Bifunctional purine biosynthesis protein ADE17 (ADE17) in Saccharomyces cerevisiae

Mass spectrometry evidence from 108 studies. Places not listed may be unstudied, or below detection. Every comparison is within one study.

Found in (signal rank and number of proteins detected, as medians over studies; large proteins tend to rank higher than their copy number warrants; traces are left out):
• meiotic cells  no. 120 of 2600 (1 study)
• colonies  no. 220 of 2500 (1 study)
• cultured cells  no. 240 of 2500 (94 studies, middle half 130 to 450)
• yeast bread (Triticum aestivum with Saccharomyces cerevisiae)  no. 320 of 1400 (1 study)

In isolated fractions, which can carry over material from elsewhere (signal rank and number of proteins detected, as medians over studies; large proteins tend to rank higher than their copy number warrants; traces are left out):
• cultured cells, insoluble fraction  no. 280 of 3300 (1 study)
• cultured cells, monosome fraction F1  no. 190 of 1000 (1 study)
• cultured cells, polysome fraction F2 (disomes)  no. 210 of 920 (1 study)
• cultured cells, polysome fraction F3  no. 220 of 840 (1 study)
• cultured cells, polysome fraction F4  no. 220 of 810 (1 study)
• cultured cells, mitochondria  no. 570 of 4100 (1 study)
• cultured cells, cytosol  no. 470 of 2600 (1 study)
• cultured cells, vacuoles  no. 340 of 1200 (3 studies, 310 to 350)
• cultured cells, nucleus  no. 960 of 3400 (1 study)

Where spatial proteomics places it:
• cytosol  yeast cells

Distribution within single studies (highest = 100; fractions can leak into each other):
• fractions of cultured cells: whole 100, ER membranes, Rtn1 immunoisolation 31, crude membranes 13, carbonate-washed membranes 12
• fractions of cultured cells: 100 kDa filter retentate 100, 50 kDa filter retentate 69, 30 kDa filter retentate 2
• fractions of cultured cells: cytosol 100, 3,000 g pellet 23, 1,000 g pellet 20, 12,000 g pellet 19, down to 78,000 g pellet 1

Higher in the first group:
• nitrogen limitation (C/N 50) vs carbon limitation [Saccharomyces cerevisiae chemostat cultures at dilution rate 0.2 per hour]: 1.9× (n=2)
• nitrogen limitation (C/N 115) vs carbon limitation [Saccharomyces cerevisiae chemostat cultures at dilution rate 0.2 per hour]: 2.4× (n=2)
• tryptophan-lacking vs tryptophan-containing medium, both in hydroxyurea [ymr1∆ inp53∆ mutant Saccharomyces cerevisiae cells]: 2.8× (n=3)
• 42 °C for 60 min vs 25 °C, wild type [Saccharomyces cerevisiae cells]: 13× (n=3)
• 37 °C for 60 min vs 25 °C, wild type [Saccharomyces cerevisiae cells]: 46× (n=2)
• 37 °C for 60 min vs 25 °C, Hsf1-depleted Msn2/4-deleted cells [Saccharomyces cerevisiae cells]: 3.1× (n=3)
• Hsf1 depletion with Msn2/Msn4 deletion vs wild type, at 37 °C for 60 min [Saccharomyces cerevisiae cells]: 56× (n=3); this study has 3 more such comparisons
• GC7 vs no GC7, both in spe1 deletion under 6 h nitrogen starvation [Saccharomyces cerevisiae BY4741 yeast cells]: 1.6× (n=4)
• 41°C for 4 h vs 25°C, in wild-type [Saccharomyces cerevisiae BY4741 cells grown in YPD]: 1.8× (n=3)
• desiccated and rehydrated soluble fraction vs total lysate [clarified lysate of Saccharomyces cerevisiae BY4742 cells from log-phase culture]: 1.6× (n=3)
• ethanol vs glucose as carbon source, wild type [Saccharomyces cerevisiae cells]: 1.6× (n=4)
• PSD1 overexpression import stress vs no stress [whole-cell lysates of W303 yeast expressing V5-Pdr3]: 2× (n=3)
• prior heat shock vs no heat shock, 1 h glucose starvation [haploid Saccharomyces cerevisiae cells grown in SCD medium]: 1.7× (n=4)
• prior heat shock vs no heat shock, 1 h glucose starvation with antimycin A [haploid Saccharomyces cerevisiae cells grown in SCD medium]: 1.7× (n=4)
• prior heat shock vs no heat shock, 20 h glucose starvation with antimycin A [haploid Saccharomyces cerevisiae cells grown in SCD medium]: 2× (n=4)
• 37 °C vs 23 °C in wild type [mitochondria isolated from Saccharomyces cerevisiae YPH499 cells]: 2× (n=4)

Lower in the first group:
• Hsf1 depletion with Msn2/Msn4 deletion vs wild type, at 42 °C for 60 min [Saccharomyces cerevisiae cells]: 2.3× (n=3)
• tif51A-3 eIF5A mutant vs wild-type, both at 25°C [Saccharomyces cerevisiae BY4741 cells grown in YPD]: 2.4× (n=3)
• 2 ug/ml tunicamycin (3 h) vs untreated [whole-cell homogenate of Saccharomyces cerevisiae (strain SSY122) cells grown in SCD medium]: 1.5× (n=3)

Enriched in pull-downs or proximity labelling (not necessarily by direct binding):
• Hsp78-GFP pull-down vs control pull-down, both in rho0 cells [anti-GFP pull-downs from Saccharomyces cerevisiae rho0 cells lacking mitochondrial DNA grown in galactose medium]: 2.4× (n=4)

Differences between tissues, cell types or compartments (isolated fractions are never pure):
• Elo3-isolated ER membranes vs whole cell lysate [Saccharomyces cerevisiae cells expressing Elo3 bait grown in SCD complete medium]: 5.9× lower (n=3)
• Rtn1-isolated ER membranes vs whole cell lysate [Saccharomyces cerevisiae cells expressing Rtn1 bait grown in SCD complete medium]: 4.9× lower (n=3)